**Lsm1 – U6 snRNA-associated Sm-like protein LSm1 in Mus musculus [Q8VC85]**

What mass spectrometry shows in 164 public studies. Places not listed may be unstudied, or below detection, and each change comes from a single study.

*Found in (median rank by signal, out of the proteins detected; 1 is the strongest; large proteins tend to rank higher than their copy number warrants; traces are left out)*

  MII oocytes — no. 600 of 3800 (4 studies, 230 to 890)
  late 1-cell embryo — no. 780 of 5200 (2 studies, 560 to 1000)
  late 2-cell embryo — no. 820 of 5200 (2 studies, 550 to 1100)
  metaphase II oocytes — no. 460 of 1600 (1 study)
  morula — no. 710 of 3300 (3 studies, 610 to 930)
  2-cell embryo — no. 540 of 1800 (2 studies, 520 to 570)
  full-grown oocytes — no. 650 of 2200 (1 study)
  1-cell embryo — no. 630 of 2000 (2 studies, 610 to 640)
  4-cell embryo — no. 640 of 2000 (3 studies, 520 to 790)
  oocytes — no. 760 of 2800 (6 studies, 340 to 1400)
  8-cell embryo — no. 720 of 2400 (3 studies, 620 to 800)
  pluripotent stem cells — no. 2000 of 7000 (1 study)
  intestinal crypts — no. 1700 of 4100 (1 study)
  hematopoietic progenitor cells — no. 2200 of 6600 (1 study)
  C2C12 myotubes — no. 2000 of 5300 (2 studies, 810 to 3200)
  germinal vesicle oocytes — no. 1700 of 3800 (2 studies, 700 to 2700)
  blastocyst — no. 1900 of 4300 (4 studies, 1300 to 2600)
  CD8+ T cells — no. 2300 of 6600 (7 studies, 1200 to 4400)
  small cell lung cancer cells — no. 2300 of 5700 (1 study)
  mIMCD3 cells — no. 2300 of 5400 (1 study)
  BV-2 cells — no. 2600 of 7100 (2 studies, 2100 to 3200)
  Hepa 1-6 cells — no. 2500 of 6100 (2 studies, 2300 to 2600)
  hippocampal neurons — no. 3000 of 8000 (1 study)
  embryonic cerebral cortex — no. 2700 of 6200 (2 studies, 2000 to 3400)
  spinal cord stem cell cultures — no. 3000 of 7700 (1 study)
  T cells — no. 3000 of 7400 (1 study)
  primary myoblasts — no. 2800 of 6000 (1 study)
  ovary — no. 3200 of 7900 (1 study)
  skeletal muscle — no. 3200 of 7500 (2 studies, 2600 to 3700)
  MutuDC cells — no. 3000 of 6400 (1 study)
  nucleus accumbens — no. 2800 of 5400 (1 study)
  spermatocytes — no. 3200 of 7000 (1 study)
  glomerulus — no. 3300 of 7400 (2 studies, 1500 to 5200)
  neuroblastoma tumor — no. 3500 of 8200 (2 studies, 2200 to 4900)
  calvarial osteoblasts — no. 2700 of 4800 (1 study)
  embryonic stem cells — no. 2900 of 5300 (18 studies, middle half 2100 to 3300)
  small intestine — no. 3300 of 6900 (1 study)
  cerebellum — no. 3200 of 6600 (3 studies, 3100 to 3300)
  CGR8 cells — no. 3100 of 6000 (1 study)
  MH22a cells — no. 3200 of 6300 (1 study)
  Ba/F3 cells — no. 2900 of 5300 (2 studies, 2400 to 3400)
  cortical neurons — no. 3300 of 7000 (2 studies, 2200 to 4500)
  forearm bone — no. 3200 of 6400 (1 study)
  CD4+ T cells — no. 3100 of 5900 (4 studies, 2400 to 3400)
  spleen — no. 3700 of 8300 (5 studies, 3200 to 3900)
  spleen T cells — no. 2300 of 3300 (1 study)
  spermatogonia — no. 3400 of 7300 (1 study)
  liver — no. 3200 of 6100 (12 studies, middle half 1800 to 4100)
  epididymal white adipose tissue — no. 3400 of 6700 (2 studies, 3100 to 3700)
  fibroblasts — no. 2900 of 4800 (1 study)
  pelvis — no. 3300 of 6100 (1 study)
  testis — no. 4000 of 8900 (2 studies, 2500 to 5400)
  NIH-3T3 cells — no. 3500 of 6800 (3 studies, 3400 to 4600)
  colon epithelial cells — no. 2900 of 4700 (1 study)
  pancreatic cancer cells — no. 3600 of 7100 (1 study)
  hippocampus — no. 3400 of 6500 (3 studies, 3200 to 3400)
  IMG microglial cells — no. 3900 of 8100 (1 study)
  retinal progenitor cells — no. 2900 of 4700 (1 study)
  brown adipose tissue — no. 3300 of 6100 (3 studies, 3300 to 5300)
  calvaria — no. 2900 of 4600 (1 study)
  LM3 cells — no. 3300 of 5800 (1 study)
  subcutaneous white adipose tissue — no. 3600 of 6900 (2 studies, 3400 to 3800)
  femur — no. 3400 of 6200 (1 study)
  bone marrow-derived macrophages — no. 3500 of 6400 (4 studies, 2900 to 4500)
  pericytes — no. 3100 of 5000 (1 study)
  thymus — no. 3900 of 7900 (2 studies, 3400 to 4400)
  neocortex — no. 3100 of 5100 (1 study)
  macrophages — no. 3300 of 5500 (2 studies, 3100 to 3500)
  lung — no. 4100 of 8400 (3 studies, 2200 to 5200)
  embryonic fibroblasts — no. 3800 of 6800 (13 studies, middle half 2700 to 4300)
  intestine — no. 4100 of 7800 (2 studies, 2900 to 5300)
  round spermatids — no. 4000 of 7000 (1 study)
  adipose tissue — no. 3900 of 6500 (1 study)
  skin fibroblasts — no. 3500 of 5400 (1 study)
  mast cells — no. 3900 of 6600 (1 study)
  gastruloids — no. 3400 of 5000 (1 study)
  activated B cells — no. 4300 of 7800 (2 studies, 4200 to 4300)
  cerebral cortex — no. 4100 of 7000 (2 studies, 3600 to 4600)
  retina — no. 3800 of 5800 (1 study)
  brain — no. 4200 of 6800 (4 studies, 3300 to 4700)
  bEnd.3 cells — no. 3800 of 5600 (1 study)
  cardiomyocytes — no. 3800 of 5500 (1 study)
  sciatic nerve — no. 4200 of 6400 (3 studies, 3100 to 4800)
  colon — no. 4900 of 8800 (3 studies, 4400 to 4900)
  blood progenitor cells — no. 4700 of 8300 (1 study)
  cytotoxic T cells — no. 4300 of 6700 (2 studies, 4000 to 4600)
  kidney — no. 4600 of 7800 (2 studies, 4200 to 5100)
  stomach — no. 4900 of 8000 (2 studies, 4800 to 5000)
  somites — no. 4900 of 7500 (1 study)
  ML-1 cells — no. 4800 of 7000 (1 study)
  anterior presomitic mesoderm — no. 5100 of 7500 (1 study)
  B cells — no. 5100 of 7500 (1 study)
  spinal cord macrophages — no. 5500 of 8400 (1 study)
  thalamus — no. 5600 of 8800 (1 study)
  posterior presomitic mesoderm — no. 5300 of 7800 (1 study)
  kidney glomerulus — no. 5600 of 8800 (1 study)
  subcutaneous adipose tissue — no. 5800 of 8700 (1 study)
  visceral adipose tissue — no. 5900 of 8700 (1 study)
  primary neurons — no. 6300 of 9200 (1 study)

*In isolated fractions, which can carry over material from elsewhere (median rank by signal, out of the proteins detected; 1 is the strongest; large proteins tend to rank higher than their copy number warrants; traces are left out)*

  bone marrow, cytoplasm — no. 1800 of 8000 (1 study)

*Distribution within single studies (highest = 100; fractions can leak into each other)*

  4-cell embryo 100, late 2-cell embryo 93, late 1-cell embryo 92, MII oocytes 82, down to blastocyst 31
  BV-2 cells 100, microglia 6
  fractions of neural stem cells: cytosol 100, whole 53, nucleus 12

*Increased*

  anti-IgM (40 h) vs naive [B cells purified from lymph nodes of adult C57BL/6 mice]: 2.7× (n=3)
  anti-IgM + anti-CD40 (40 h) vs naive [B cells purified from lymph nodes of adult C57BL/6 mice]: 2.4× (n=3)
  anti-IgM + anti-CD40 + IL-4 (40 h) vs naive [B cells purified from lymph nodes of adult C57BL/6 mice]: 1.8× (n=3)
  advanced NASH (fibrotic) vs normal [liver of mice]: 1.6× (n=8)
  postnatal day 5 vs day 2 [oocytes isolated from mouse ovaries]: 1.6× (n=6)

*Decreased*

  LPS and IL-4 (24 h) vs naive [CD19+ B cells sorted from lymph nodes of adult C57BL/6 mice]: 2.8× (n=3)
  blastocyst vs full-grown oocyte [blastocysts from C57BL/6J female x PWK/PhJ male mice, cultured in vitro from 8-cell embryos vs full-grown oocytes of C57BL/6J female mice]: 6.6× (n=2)
  CRM12 C. rodentium-attached cells (6 dpi) vs uninfected [EpCAM+ colonic epithelial cells sorted from distal colon of C57BL/6 mice]: 1.4× (n=3)
  serum/LIF steady state vs 2iL ground state [mouse E14Tg2a embryonic stem cells]: quantified only in 2iL ground state (n=3)
  epiblast-like stem cells (72 h) vs 2iL ground state [mouse E14Tg2a embryonic stem cells]: quantified only in 2iL ground state (n=3)
  2iL to serum/LIF for 3 days vs 2iL [mouse E14Tg2a embryonic stem cells]: quantified only in 2iL ground state (n=3)
  96 h vs 0 h [mouse embryonic stem cell-derived gastruloids]: 1.5× (n=3)
  24 h 2D culture of primary hepatocytes vs whole liver [primary hepatocytes isolated from liver of adult male C57BL/6NTac mice and 2D-cultured vs liver of adult male C57BL/6NTac mice]: 1.8× (n=8)
  Ddx41 KI/KI knock-in vs wild type [retina of mice]: 1.8× (n=3)

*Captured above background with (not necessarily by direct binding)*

  5' cap0 dsRNA vs 5' hydroxyl dsRNA [nucleic acid affinity pull-downs from lysates of mouse RAW 264.7 macrophages]: 2.5× (n=4)

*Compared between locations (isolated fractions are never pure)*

  nucleus vs whole cell input [mouse neural stem cells]: 4.1× lower (n=4)
  nucleus vs cytosol [mouse neural stem cells]: 8.1× lower (n=4)